Protein content of brown adipose tissue from 8-week-old wild-type mice [1-519 of 2599]

Brown adipose tissue (BAT) burns fatty acids and glucose to make heat, so its adipocytes are packed with mitochondria. This tissue came from wild-type mice that served as controls in a study of how lipid-associated macrophages, which take up lipids through the scavenger receptor CD36, influence brown adipocyte identity in obesity. Whole tissue was lysed and its proteins were measured by label-free mass spectrometry.

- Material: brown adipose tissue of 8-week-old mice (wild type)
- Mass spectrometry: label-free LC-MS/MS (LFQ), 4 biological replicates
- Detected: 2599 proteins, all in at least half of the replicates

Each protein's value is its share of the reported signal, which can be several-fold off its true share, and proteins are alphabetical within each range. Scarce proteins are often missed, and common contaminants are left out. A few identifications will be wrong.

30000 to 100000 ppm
- Aco2 – Aconitate hydratase, mitochondrial
- Alb – Albumin
- Fasn – Fatty acid synthase

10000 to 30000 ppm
- Acaa2 – 3-ketoacyl-CoA thiolase, mitochondrial
- Acadl – Long-chain specific acyl-CoA dehydrogenase, mitochondrial
- Acadvl – Very long-chain specific acyl-CoA dehydrogenase, mitochondrial
- Ca3 – Carbonic anhydrase 3
- Cs – Citrate synthase, mitochondrial
- Etfa – Electron transfer flavoprotein subunit alpha, mitochondrial
- Hadha – Trifunctional enzyme subunit alpha, mitochondrial
- Hadhb – Trifunctional enzyme subunit beta, mitochondrial
- Hbb-b1 – Hemoglobin subunit beta-1
- Mdh2 – Malate dehydrogenase, mitochondrial
- Ogdh – 2-oxoglutarate dehydrogenase complex component E1

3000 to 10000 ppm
- Acaca – Acetyl-CoA carboxylase 1
- Acadm – Medium-chain specific acyl-CoA dehydrogenase, mitochondrial
- Acads – Short-chain specific acyl-CoA dehydrogenase, mitochondrial
- Acat1 – Acetyl-CoA acetyltransferase, mitochondrial
- Acly – ATP-citrate synthase
- Acsl1 – Long-chain-fatty-acid--CoA ligase 1
- Actg1 – Actin, cytoplasmic 2
- Aldh2 – Aldehyde dehydrogenase, mitochondrial
- Aldh6a1 – Methylmalonate-semialdehyde/malonate-semialdehyde dehydrogenase [acylating], mitochondrial
- Aldoa – Fructose-bisphosphate aldolase A
- Atp5f1a – ATP synthase F(1) complex subunit alpha, mitochondrial
- Atp5f1b – ATP synthase F(1) complex catalytic subunit beta, mitochondrial
- Ces1d – Carboxylesterase 1D
- Cpt2 – Carnitine O-palmitoyltransferase 2, mitochondrial
- Cycs – Cytochrome c, somatic
- Decr1 – 2,4-dienoyl-CoA reductase [(3E)-enoyl-CoA-producing], mitochondrial
- Dlat – Dihydrolipoyllysine-residue acetyltransferase component of pyruvate dehydrogenase complex, mitochondrial
- Dld – Dihydrolipoyl dehydrogenase, mitochondrial
- Dlst – Dihydrolipoyllysine-residue succinyltransferase component of 2-oxoglutarate dehydrogenase complex, mitochondrial
- Echs1 – Enoyl-CoA hydratase, mitochondrial
- Eci1 – Enoyl-CoA delta isomerase 1, mitochondrial
- Eef1a1 – Elongation factor 1-alpha 1
- Ehd2 – EH domain-containing protein 2
- Eno1 – Alpha-enolase
- Etfb – Electron transfer flavoprotein subunit beta
- Fabp4 – Fatty acid-binding protein, adipocyte
- Fh – Fumarate hydratase, mitochondrial
- Gapdh – Glyceraldehyde-3-phosphate dehydrogenase
- Gpd1 – Glycerol-3-phosphate dehydrogenase [NAD(+)], cytoplasmic
- Gpd2 – Glycerol-3-phosphate dehydrogenase, mitochondrial
- Gpi – Glucose-6-phosphate isomerase
- H4c1 – Histone H4
- Hadh – Hydroxyacyl-coenzyme A dehydrogenase, mitochondrial
- Hba – Hemoglobin subunit alpha
- Hspa8 – Heat shock cognate 71 kDa protein
- Hspa9 – Stress-70 protein, mitochondrial
- Hspd1 – 60 kDa heat shock protein, mitochondrial
- Idh2 – Isocitrate dehydrogenase [NADP], mitochondrial
- Idh3a – Isocitrate dehydrogenase [NAD] subunit alpha, mitochondrial
- Idh3b – Isocitrate dehydrogenase
- Ldha – L-lactate dehydrogenase A chain
- Mtco2 – Cytochrome c oxidase subunit 2
- Ndufs1 – NADH-ubiquinone oxidoreductase 75 kDa subunit, mitochondrial
- Pc – Pyruvate carboxylase, mitochondrial
- Pdha1 – Pyruvate dehydrogenase E1 component subunit alpha, somatic form, mitochondrial
- Pdhb – Pyruvate dehydrogenase E1 component subunit beta, mitochondrial
- Pgk1 – Phosphoglycerate kinase 1
- Pkm – Pyruvate kinase PKM
- Sdha – Succinate dehydrogenase [ubiquinone] flavoprotein subunit, mitochondrial
- Slc25a4 – ADP/ATP translocase 1
- Sucla2 – Succinate--CoA ligase [ADP-forming] subunit beta, mitochondrial
- Suclg1 – Succinate--CoA ligase [ADP/GDP-forming] subunit alpha, mitochondrial
- Tf – Serotransferrin
- Tkt – Transketolase
- Ucp1 – Mitochondrial brown fat uncoupling protein 1
- Uqcrc1 – Cytochrome b-c1 complex subunit 1, mitochondrial
- Uqcrc2 – Cytochrome b-c1 complex subunit 2, mitochondrial
- Vim – Vimentin

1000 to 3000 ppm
- Acot2 – Acyl-coenzyme A thioesterase 2, mitochondrial
- Acta1 – Actin, alpha skeletal muscle
- Actn4 – Alpha-actinin-4
- Ahnak – AHNAK nucleoprotein
- Aifm1 – Apoptosis-inducing factor 1, mitochondrial
- Ak2 – Adenylate kinase 2, mitochondrial
- Aldh4a1 – Delta-1-pyrroline-5-carboxylate dehydrogenase, mitochondrial
- Anxa2 – Annexin A2
- Anxa5 – Annexin A5
- Anxa6 – Annexin
- Aoc3 – Amine oxidase [copper-containing] 3
- Atp2a1 – Sarcoplasmic/endoplasmic reticulum calcium ATPase 1
- C3 – Complement C3
- Ca2 – Carbonic anhydrase 2
- Cavin1 – Caveolae-associated protein 1
- Cd36 – Platelet glycoprotein 4
- Ckm – Creatine kinase M-type
- Cltc – Clathrin heavy chain 1
- Col6a3 – Collagen, type VI, alpha 3
- Coq8a – Atypical kinase COQ8A, mitochondrial
- Cox4i1 – Cytochrome c oxidase subunit 4 isoform 1, mitochondrial
- Cox5a – Cytochrome c oxidase subunit 5A, mitochondrial
- Cox6c – Cytochrome c oxidase subunit 6C
- Cpt1b – Carnitine O-palmitoyltransferase 1, muscle isoform
- Crat – Carnitine O-acetyltransferase
- Cyc1 – Cytochrome c1, heme protein, mitochondrial
- Dbt – Lipoamide acyltransferase component of branched-chain alpha-keto acid dehydrogenase complex, mitochondrial
- Ech1 – Delta(3,5)-Delta(2,4)-dienoyl-CoA isomerase, mitochondrial
- Eef2 – Elongation factor 2
- Ephx2 – Bifunctional epoxide hydrolase 2
- Etfdh – Electron transfer flavoprotein-ubiquinone oxidoreductase, mitochondrial
- Gatd3 – Glutamine amidotransferase-like class 1 domain-containing protein 3, mitochondrial
- Glud1 – Glutamate dehydrogenase 1, mitochondrial
- Glul – Glutamine synthetase
- H2ac20/Hist2h2aa1 – Histone H2A type 2-C
- H2bc4/H2bc9/H2bc12/… – Histone H2B type 1-C/E/G
- H3c2/H3c1 – Histone H3.2
- Hibadh – 3-hydroxyisobutyrate dehydrogenase, mitochondrial
- Hibch – 3-hydroxyisobutyryl-CoA hydrolase, mitochondrial
- Hk2 – Hexokinase-2
- Hsd17b10 – 3-hydroxyacyl-CoA dehydrogenase type-2
- Hsp90ab1 – Heat shock protein HSP 90-beta
- Hspa5 – Endoplasmic reticulum chaperone BiP
- Hspg2 – Basement membrane-specific heparan sulfate proteoglycan core protein
- Idh1 – Isocitrate dehydrogenase [NADP] cytoplasmic
- Idh3g – Isocitrate dehydrogenase [NAD] subunit gamma 1, mitochondrial
- Immt – MICOS complex subunit Mic60
- Ivd – Isovaleryl-CoA dehydrogenase, mitochondrial
- Ldhb – L-lactate dehydrogenase B chain
- Letm1 – Mitochondrial proton/calcium exchanger protein
- Lipe – Hormone-sensitive lipase
- Lrpprc – Leucine-rich PPR motif-containing protein, mitochondrial
- Mccc1 – Methylcrotonoyl-CoA carboxylase subunit alpha, mitochondrial
- Mccc2 – Methylcrotonoyl-CoA carboxylase beta chain, mitochondrial
- Mdh1 – Malate dehydrogenase, cytoplasmic
- Me1 – NADP-dependent malic enzyme
- Mecr – Enoyl-[acyl-carrier-protein] reductase, mitochondrial
- Mpc2 – Mitochondrial pyruvate carrier 2
- Mtch2 – Mitochondrial carrier homolog 2
- Myh9 – Myosin-9
- Myo1c – Unconventional myosin-Ic
- Ndufa10 – NADH dehydrogenase [ubiquinone] 1 alpha subcomplex subunit 10, mitochondrial
- Ndufa4 – Cytochrome c oxidase subunit NDUFA4
- Ndufa9 – NADH dehydrogenase [ubiquinone] 1 alpha subcomplex subunit 9, mitochondrial
- Ndufs2 – NADH dehydrogenase [ubiquinone] iron-sulfur protein 2, mitochondrial
- Ndufs3 – NADH dehydrogenase [ubiquinone] iron-sulfur protein 3, mitochondrial
- Ndufv1 – NADH dehydrogenase [ubiquinone] flavoprotein 1, mitochondrial
- Nme2 – Nucleoside diphosphate kinase B
- Pcca – Propionyl-CoA carboxylase alpha chain, mitochondrial
- Pccb – Propionyl-CoA carboxylase beta chain, mitochondrial
- Pck1 – Phosphoenolpyruvate carboxykinase, cytosolic [GTP]
- Pgam1 – Phosphoglycerate mutase 1
- Pgd – 6-phosphogluconate dehydrogenase, decarboxylating
- Pgm1 – Phosphoglucomutase-1
- Phb1 – Prohibitin 1
- Phb2 – Prohibitin-2
- Plin1 – Perilipin-1
- Ppia – Peptidyl-prolyl cis-trans isomerase A
- Prdx1 – Peroxiredoxin-1
- Prdx3 – Thioredoxin-dependent peroxide reductase, mitochondrial
- Prdx5 – Peroxiredoxin-5, mitochondrial
- Pygl – Glycogen phosphorylase, liver form
- Pzp – Pregnancy zone protein
- Sdhb – Succinate dehydrogenase [ubiquinone] iron-sulfur subunit, mitochondrial
- Selenbp1/Selenbp2 – Methanethiol oxidase
- Serpina1c – Alpha-1-antitrypsin 1-3
- Serpina3k – Serine protease inhibitor A3K
- Slc25a20 – Mitochondrial carnitine/acylcarnitine carrier protein
- Slc25a5 – ADP/ATP translocase 2
- Sod2 – Superoxide dismutase [Mn], mitochondrial
- Sptan1 – Spectrin alpha chain, non-erythrocytic 1
- Sptbn1 – Spectrin beta chain, non-erythrocytic 1
- Taldo1 – Transaldolase
- Tpi1 – Triosephosphate isomerase
- Ttn – Titin
- Tuba1a/Tuba3a – Tubulin alpha-1A chain
- Tubb4b – Tubulin beta-4B chain
- Tufm – Elongation factor Tu, mitochondrial
- Uqcrfs1 – Cytochrome b-c1 complex subunit Rieske, mitochondrial
- Uqcrq – Cytochrome b-c1 complex subunit 8
- Vcp – Transitional endoplasmic reticulum ATPase
- Vdac1 – Non-selective voltage-gated ion channel VDAC1
- Vdac2 – Non-selective voltage-gated ion channel VDAC2
- Ywhae – 14-3-3 protein epsilon

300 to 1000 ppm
- Abhd5 – 1-acylglycerol-3-phosphate O-acyltransferase ABHD5
- Acaa1a – 3-ketoacyl-CoA thiolase A, peroxisomal
- Acacb – Acetyl-CoA carboxylase 2
- Acad10 – Acyl-CoA dehydrogenase family member 10
- Acad9 – Complex I assembly factor ACAD9, mitochondrial
- Acadsb – Short/branched chain specific acyl-CoA dehydrogenase, mitochondrial
- Acat2 – Acetyl-CoA acetyltransferase, cytosolic
- Aco1 – Cytoplasmic aconitate hydratase
- Acox1 – Peroxisomal acyl-coenzyme A oxidase 1
- Acss1 – Acetyl-coenzyme A synthetase 2-like, mitochondrial
- Adh1 – Alcohol dehydrogenase 1
- Adhfe1 – Hydroxyacid-oxoacid transhydrogenase, mitochondrial
- Agl – Glycogen debranching enzyme
- Ahcyl1 – S-adenosylhomocysteine hydrolase-like protein 1
- Ahsg – Alpha-2-HS-glycoprotein
- Ak3 – GTP:AMP phosphotransferase AK3, mitochondrial
- Akr1b1 – Aldo-keto reductase family 1 member B1
- Akr1b10 – aldose reductase
- Aldh1l1 – Cytosolic 10-formyltetrahydrofolate dehydrogenase
- Aldh9a1 – 4-trimethylaminobutyraldehyde dehydrogenase
- Apmap – Adipocyte plasma membrane-associated protein
- Apoa1 – Apolipoprotein A-I
- Apool – MICOS complex subunit Mic27
- Arhgdia – Rho GDP-dissociation inhibitor 1
- Atp1a2 – Sodium/potassium-transporting ATPase subunit alpha-2
- Atp5f1c – ATP synthase F(1) complex subunit gamma, mitochondrial
- Atp5pb – ATP synthase peripheral stalk subunit b, mitochondrial
- Atp5po – ATP synthase peripheral stalk subunit OSCP, mitochondrial
- Auh – Methylglutaconyl-CoA hydratase, mitochondrial
- Bcat2 – Branched-chain-amino-acid aminotransferase, mitochondrial
- Bckdha – 2-oxoisovalerate dehydrogenase subunit alpha, mitochondrial
- Bckdhb – 2-oxoisovalerate dehydrogenase subunit beta, mitochondrial
- Bsg – Basigin
- Calr – Calreticulin
- Cat – Catalase
- Cav1 – Caveolin-1
- Cavin2 – Caveolae-associated protein 2
- Cbr1 – Carbonyl reductase [NADPH] 1
- Ces1c – Carboxylesterase 1C
- Cluh – Clustered mitochondria protein homolog
- Clybl – Citramalyl-CoA lyase, mitochondrial
- Col1a1 – Collagen alpha-1(I) chain
- Col6a1 – Collagen alpha-1(VI) chain
- Col6a2 – Collagen alpha-2(VI) chain
- Coq6 – Ubiquinone biosynthesis monooxygenase COQ6, mitochondrial
- Coq9 – Ubiquinone biosynthesis protein COQ9, mitochondrial
- Cox5b – Cytochrome c oxidase subunit 5B, mitochondrial
- Cox6a1 – Cytochrome c oxidase subunit 6A1, mitochondrial
- Cox6b1 – Cytochrome c oxidase subunit 6B1
- Cox7a1 – Cytochrome c oxidase subunit 7A1, mitochondrial
- Csad – Cysteine sulfinic acid decarboxylase
- Ctsb – Cathepsin B
- Ctsd – Cathepsin D
- Cyb5r3 – NADH-cytochrome b5 reductase 3
- Dbi – Acyl-CoA-binding protein
- Dcn – Decorin
- Ddt – D-dopachrome decarboxylase
- Dhdh – Trans-1,2-dihydrobenzene-1,2-diol dehydrogenase
- Dhrs4 – Dehydrogenase/reductase SDR family member 4
- Dpysl2 – Dihydropyrimidinase-related protein 2
- Dync1h1 – Cytoplasmic dynein 1 heavy chain 1
- Echdc1 – Ethylmalonyl-CoA decarboxylase
- Eci2 – Enoyl-CoA delta isomerase 2
- Eef1g – Elongation factor 1-gamma
- Ehd1 – EH domain-containing protein 1
- Eif4a1 – Eukaryotic initiation factor 4A-I
- Eno3 – Beta-enolase
- Esyt1 – Extended synaptotagmin-1
- Fabp3 – Fatty acid-binding protein, heart
- Fbn1 – Fibrillin-1
- Fga – Fibrinogen alpha chain
- Fgb – Fibrinogen beta chain
- Fgg – Fibrinogen gamma chain
- Flna – Filamin-A
- Fmo1 – Flavin-containing monooxygenase 1
- Fth1 – Ferritin heavy chain
- G6pdx – Glucose-6-phosphate 1-dehydrogenase X
- Ganab – Neutral alpha-glucosidase AB
- Gbe1 – 1,4-alpha-glucan-branching enzyme
- Gc – Vitamin D-binding protein
- Gdi2 – Rab GDP dissociation inhibitor beta
- Gnas – Guanine nucleotide-binding protein G(s) subunit alpha isoforms short
- Gnb2 – Guanine nucleotide-binding protein G(I)/G(S)/G(T) subunit beta-2
- Got2 – Aspartate aminotransferase, mitochondrial
- Gsn – Gelsolin
- Gstm1 – Glutathione S-transferase Mu 1
- Gstm2 – Glutathione S-transferase Mu 2
- Gstp1/Gstp2 – Glutathione S-transferase P 1
- Gstz1 – Maleylacetoacetate isomerase
- Gys1 – Glycogen [starch] synthase, muscle
- H1-3 – Histone H1.3
- Hnrnpa2b1 – Heterogeneous nuclear ribonucleoproteins A2/B1
- Hpx – Hemopexin
- Hsd17b12 – Very-long-chain 3-oxoacyl-CoA reductase
- Hsd17b4 – Peroxisomal multifunctional enzyme type 2
- Hsd17b8 – (3R)-3-hydroxyacyl-CoA dehydrogenase
- Hsdl2 – Hydroxysteroid dehydrogenase-like protein 2
- Hsp90aa1 – Heat shock protein HSP 90-alpha
- Hsp90b1 – Endoplasmin
- Hspe1 – 10 kDa heat shock protein, mitochondrial
- Iars2 – Isoleucine--tRNA ligase, mitochondrial
- Ighg2b – Immunoglobulin heavy constant gamma 2B
- Isoc2a – Isochorismatase domain-containing protein 2A
- Kng1 – Kininogen-1
- Lamb1 – Laminin subunit beta-1
- Lamc1 – Laminin subunit gamma-1
- Lap3 – Cytosol aminopeptidase
- Letmd1 – LETM1 domain-containing protein 1
- Lgals1 – Galectin-1
- Lmna – Prelamin-A/C
- Lonp1 – Lon protease homolog, mitochondrial
- Lum – Lumican
- Maob – Amine oxidase [flavin-containing] B
- Mgll – Monoglyceride lipase
- Mgst1 – Microsomal glutathione S-transferase 1
- Mmut – Methylmalonyl-CoA mutase, mitochondrial
- Mpc1 – Mitochondrial pyruvate carrier 1
- Msn – Moesin
- Mtco1 – Cytochrome c oxidase subunit 1
- Mtnd4 – NADH-ubiquinone oxidoreductase chain 4
- Mtnd5 – NADH-ubiquinone oxidoreductase chain 5
- Mtx2 – Metaxin-2
- Mug1 – Murinoglobulin-1
- Myh1 – Myosin-1
- Nampt – Nicotinamide phosphoribosyltransferase
- Ndufa12 – NADH dehydrogenase [ubiquinone] 1 alpha subcomplex subunit 12
- Ndufa13 – NADH dehydrogenase [ubiquinone] 1 alpha subcomplex subunit 13
- Ndufa6 – NADH dehydrogenase [ubiquinone] 1 alpha subcomplex subunit 6
- Ndufa8 – NADH dehydrogenase [ubiquinone] 1 alpha subcomplex subunit 8
- Ndufb10 – NADH dehydrogenase [ubiquinone] 1 beta subcomplex subunit 10
- Ndufb4 – NADH dehydrogenase [ubiquinone] 1 beta subcomplex subunit 4
- Ndufb5 – NADH dehydrogenase [ubiquinone] 1 beta subcomplex subunit 5, mitochondrial
- Ndufb6 – NADH dehydrogenase [ubiquinone] 1 beta subcomplex subunit 6
- Ndufb9 – NADH dehydrogenase [ubiquinone] 1 beta subcomplex subunit 9
- Ndufc2 – NADH dehydrogenase [ubiquinone] 1 subunit C2
- Ndufs7 – NADH dehydrogenase [ubiquinone] iron-sulfur protein 7, mitochondrial
- Ndufs8 – NADH dehydrogenase [ubiquinone] iron-sulfur protein 8, mitochondrial
- Ndufv2 – NADH dehydrogenase [ubiquinone] flavoprotein 2, mitochondrial
- Nid1 – Nidogen-1
- Opa1 – Dynamin-like GTPase OPA1, mitochondrial
- Oplah – 5-oxoprolinase
- Oxct1 – Succinyl-CoA:3-ketoacid coenzyme A transferase 1, mitochondrial
- P4hb – Protein disulfide-isomerase
- Pabpc1 – Polyadenylate-binding protein 1
- Park7 – Parkinson disease protein 7 homolog
- Pdhx – Pyruvate dehydrogenase protein X component, mitochondrial
- Pdia3 – Protein disulfide-isomerase A3
- Pdk2 – [Pyruvate dehydrogenase (acetyl-transferring)] kinase isozyme 2, mitochondrial
- Pdk4 – [Pyruvate dehydrogenase (acetyl-transferring)] kinase isozyme 4, mitochondrial
- Pfkl – ATP-dependent 6-phosphofructokinase, liver type
- Pfkm – ATP-dependent 6-phosphofructokinase, muscle type
- Pgls – 6-phosphogluconolactonase
- Pnpla2 – Patatin-like phospholipase domain-containing protein 2
- Por – NADPH--cytochrome P450 reductase
- Postn – Periostin
- Ppa1 – Inorganic pyrophosphatase
- Ppa2 – Inorganic pyrophosphatase 2, mitochondrial
- Ppp2r1a – Serine/threonine-protein phosphatase 2A 65 kDa regulatory subunit A alpha isoform
- Prdx2 – Peroxiredoxin-2
- Prdx6 – Peroxiredoxin-6
- Prkaca – cAMP-dependent protein kinase catalytic subunit alpha
- Prkar2b – cAMP-dependent protein kinase type II-beta regulatory subunit
- Prxl2a – Peroxiredoxin-like 2A
- Ptges2 – Prostaglandin E synthase 2
- Ptgr3 – Prostaglandin reductase-3
- Pygb – Glycogen phosphorylase, brain form
- Pygm – Glycogen phosphorylase, muscle form
- Q91V76 – Ester hydrolase C11orf54 homolog
- Rmdn1 – Regulator of microtubule dynamics protein 1
- Rpl4 – Large ribosomal subunit protein uL4
- Rplp0 – Large ribosomal subunit protein uL10
- Rps3 – Small ribosomal subunit protein uS3
- Rpsa – Small ribosomal subunit protein uS2
- Samm50 – Sorting and assembly machinery component 50 homolog
- Sdhc – Succinate dehydrogenase cytochrome b560 subunit, mitochondrial
- Serpina1b – Alpha-1-antitrypsin 1-2
- Serpina1d – Alpha-1-antitrypsin 1-4
- Serpinh1 – Serpin H1
- Sfxn1 – Sideroflexin-1
- Slc25a1 – Tricarboxylate transport protein, mitochondrial
- Slc25a11 – Mitochondrial 2-oxoglutarate/malate carrier protein
- Slc25a3 – Solute carrier family 25 member 3
- Slc25a35 – Solute carrier family 25 member 35
- Slc25a42 – Mitochondrial coenzyme A transporter SLC25A42
- Slc4a1 – Band 3 anion transport protein
- Sod1 – Superoxide dismutase [Cu-Zn]
- Suclg2 – Succinate--CoA ligase [GDP-forming] subunit beta, mitochondrial
- Tgm2 – Protein-glutamine gamma-glutamyltransferase 2
- Timm44 – Mitochondrial import inner membrane translocase subunit TIM44
- Tln1 – Talin-1
- Trap1 – Heat shock protein 75 kDa, mitochondrial
- Tspo – Translocator protein
- Uba1 – Ubiquitin-like modifier-activating enzyme 1
- Uba52/Rps27a/Ubb/… – Ubiquitin-ribosomal protein eL40 fusion protein
- Ugp2 – UTP--glucose-1-phosphate uridylyltransferase
- Uqcr10 – Cytochrome b-c1 complex subunit 9
- Uqcrb – Cytochrome b-c1 complex subunit 7
- Vcl – Vinculin
- Vdac3 – Non-selective voltage-gated ion channel VDAC3
- Vps13c – Intermembrane lipid transfer protein VPS13C
- Vwa8 – von Willebrand factor A domain-containing protein 8
- Ywhab – 14-3-3 protein beta/alpha
- Ywhag – 14-3-3 protein gamma
- Ywhaz – 14-3-3 protein zeta/delta

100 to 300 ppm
- Aacs – Acetoacetyl-CoA synthetase
- Abhd11 – sn-1-specific diacylglycerol lipase ABHD11
- Acad8 – Isobutyryl-CoA dehydrogenase, mitochondrial
- Acot11 – Acyl-coenzyme A thioesterase 11
- Acot13 – Acyl-coenzyme A thioesterase 13
- Acot9/Acot10 – Acyl-coenzyme A thioesterase 9, mitochondrial
- Acsf2 – Medium-chain acyl-CoA ligase ACSF2, mitochondrial
- Acsf3 – Malonate--CoA ligase ACSF3, mitochondrial
- Acss2 – Acetyl-coenzyme A synthetase, cytoplasmic
- Acss3 – Acyl-CoA synthetase short-chain family member 3, mitochondrial
- Adh5 – Alcohol dehydrogenase class-3
- Adipoq – Adiponectin
- Adss1 – Adenylosuccinate synthetase isozyme 1
- Afg3l2 – Mitochondrial inner membrane m-AAA protease component AFG3L2
- Agpat2 – 1-acyl-sn-glycerol-3-phosphate acyltransferase beta
- Agpat3 – 1-acyl-sn-glycerol-3-phosphate acyltransferase gamma
- Aifm2 – Ferroptosis suppressor protein 1
- Ak1 – Adenylate kinase isoenzyme 1
- Akr1a1 – Aldo-keto reductase family 1 member A1
- Akr7a2 – Aflatoxin B1 aldehyde reductase member 2
- Aldh1a7 – Aldehyde dehydrogenase, cytosolic 1
- Aldh5a1 – Succinate-semialdehyde dehydrogenase, mitochondrial
- Ap2b1 – AP-2 complex subunit beta
- Apoo – MICOS complex subunit Mic26
- Arf1/Arf3/Arf2 – ADP-ribosylation factor 1
- Atad3a – ATPase family AAA domain-containing protein 3A
- Atic – Bifunctional purine biosynthesis protein ATIC
- Atp2a2 – Sarcoplasmic/endoplasmic reticulum calcium ATPase 2
- Atp6v1a – V-type proton ATPase catalytic subunit A
- Blvrb – Flavin reductase (NADPH)
- Bphl – Serine hydrolase BPHL
- C1qbp – Complement component 1 Q subcomponent-binding protein, mitochondrial
- Cand1 – Cullin-associated NEDD8-dissociated protein 1
- Canx – Calnexin
- Cap1 – Adenylyl cyclase-associated protein 1
- Cbr4 – 3-oxoacyl-[acyl-carrier-protein] reductase
- Cct2 – T-complex protein 1 subunit beta
- Cct3 – T-complex protein 1 subunit gamma
- Cct4 – T-complex protein 1 subunit delta
- Cct6a – T-complex protein 1 subunit zeta
- Cct8 – T-complex protein 1 subunit theta
- Ces1f – Carboxylesterase 1F
- Cfl1 – Cofilin-1
- Chchd3 – MICOS complex subunit Mic19
- Chdh – Choline dehydrogenase, mitochondrial
- Ckb – Creatine kinase B-type
- Cndp2 – Cytosolic non-specific dipeptidase
- Coasy – Bifunctional coenzyme A synthase
- Comt – Catechol O-methyltransferase
- Copa – Coatomer subunit alpha
- Cp – Ceruloplasmin
- Ddx3x/D1Pas1 – ATP-dependent RNA helicase DDX3X
- Dhrs7 – Dehydrogenase/reductase SDR family member 7
- Dnm1l – Dynamin-1-like protein
- Dnpep – Aspartyl aminopeptidase
- Echdc3 – Enoyl-CoA hydratase domain-containing protein 3, mitochondrial
- Fah – Fumarylacetoacetase
- Fahd2a – Oxaloacetate tautomerase Fahd2a, mitochondrial
- Fermt2 – Fermitin family homolog 2
- Flnb – Filamin-B
- Fn1 – Fibronectin
- Ftl1 – Ferritin light chain 1
- Gcdh – Glutaryl-CoA dehydrogenase, mitochondrial
- Gfm1 – Elongation factor G, mitochondrial
- Gpx1 – Glutathione peroxidase 1
- Grhpr – Glyoxylate reductase/hydroxypyruvate reductase
- Grpel1 – GrpE protein homolog 1, mitochondrial
- Gsta4 – Glutathione S-transferase A4
- Gstk1 – Glutathione S-transferase kappa 1
- H6pd – GDH/6PGL endoplasmic bifunctional protein
- Hmgb1 – High mobility group protein B1
- Hnrnpa3 – Heterogeneous nuclear ribonucleoprotein A3
- Hnrnpk – Heterogeneous nuclear ribonucleoprotein K
- Hnrnpu – Heterogeneous nuclear ribonucleoprotein U
- Hspa4 – Heat shock 70 kDa protein 4
- Hspb1 – Heat shock protein beta-1
- Iqgap1 – Ras GTPase-activating-like protein IQGAP1
- Kyat3 – Kynurenine--oxoglutarate transaminase 3
- Lama4 – Laminin subunit alpha-4
- Lmnb1 – Lamin-B1
- Lta4h – Leukotriene A-4 hydrolase
- Macrod1 – ADP-ribose glycohydrolase MACROD1
- Mtnd1 – NADH-ubiquinone oxidoreductase chain 1
- Myh11 – Myosin-11
- Myl1 – Myosin light chain 1/3, skeletal muscle isoform
- Naxe – NAD(P)H-hydrate epimerase
- Ndrg2 – Protein NDRG2
- Ndufb3 – NADH dehydrogenase [ubiquinone] 1 beta subcomplex subunit 3
- Ndufb7 – NADH dehydrogenase [ubiquinone] 1 beta subcomplex subunit 7
- Ndufb8 – NADH dehydrogenase [ubiquinone] 1 beta subcomplex subunit 8, mitochondrial
- Ndufs4 – NADH dehydrogenase [ubiquinone] iron-sulfur protein 4, mitochondrial
- Ndufv3 – NADH:ubiquinone oxidoreductase core subunit V3
- Nipsnap2 – Protein NipSnap homolog 2
- Nit2 – Omega-amidase NIT2
- Oat – Ornithine aminotransferase, mitochondrial
- Pcyox1 – Prenylcysteine oxidase 1
- Pdia6 – Protein disulfide-isomerase A6
- Pebp1 – Phosphatidylethanolamine-binding protein 1
- Pfn1 – Profilin-1
- Plec – Plectin
- Plin4 – Perilipin-4
- Pnp – Purine nucleoside phosphorylase
- Ppib – Peptidyl-prolyl cis-trans isomerase B
- Prelp – Prolargin
- Psmd4 – 26S proteasome non-ATPase regulatory subunit 4
- Ptbp1 – Polypyrimidine tract-binding protein 1
- Ptgr2 – Prostaglandin reductase 2
- Rab11b – Ras-related protein Rab-11B
- Rab1a – small monomeric GTPase
- Rack1 – Small ribosomal subunit protein RACK1
- Rpl13 – Large ribosomal subunit protein eL13
- Rpl18 – Large ribosomal subunit protein eL18
- Rpl3 – Large ribosomal subunit protein uL3
- Rpl6 – Large ribosomal subunit protein eL6
- Rpn1 – Dolichyl-diphosphooligosaccharide--protein glycosyltransferase subunit 1
- Rpn2 – Dolichyl-diphosphooligosaccharide--protein glycosyltransferase subunit 2
- Rps13 – Small ribosomal subunit protein uS15
- Rps2 – Small ribosomal subunit protein uS5
- Rps4x – Small ribosomal subunit protein eS4
- Rps9 – Small ribosomal subunit protein uS4
- Rtn4 – Reticulon-4
- Rtn4ip1 – NAD(P)H oxidoreductase RTN4IP1, mitochondrial
- Sacm1l – Phosphatidylinositol-3-phosphatase SAC1
- Serpina1e – Alpha-1-antitrypsin 1-5
- Serpinc1 – Antithrombin-III
- Slc25a22 – Mitochondrial glutamate carrier 1
- Suox – Sulfite oxidase, mitochondrial
- Tcp1 – T-complex protein 1 subunit alpha
- Tecr – Very-long-chain enoyl-CoA reductase
- Timm50 – Mitochondrial import inner membrane translocase subunit TIM50
- Tmem143 – Transmembrane protein 143
- Tns1 – Tensin-1
- Tubb5 – Tubulin beta-5 chain
- Txnrd2 – Thioredoxin reductase 2, mitochondrial
- Utrn – Utrophin
- Vps35 – Vacuolar protein sorting-associated protein 35
- Wdr1 – WD repeat-containing protein 1
- Xdh – Xanthine dehydrogenase/oxidase
- Ywhaq – 14-3-3 protein theta

Mitochondrial enzymes of fatty acid beta-oxidation (Hadha, Hadhb, Acadl, Acadvl, Acaa2) and of the citric acid cycle (Aco2, Cs, Ogdh, Mdh2) dominate. Alongside them sit lipogenic enzymes (Fasn, Acly, Acaca) and both glycerol-3-phosphate dehydrogenases (Gpd1, Gpd2), which fits the thermogenic and lipid-storing roles of brown fat. Albumin and hemoglobin rank high because this well-vascularized tissue retains blood.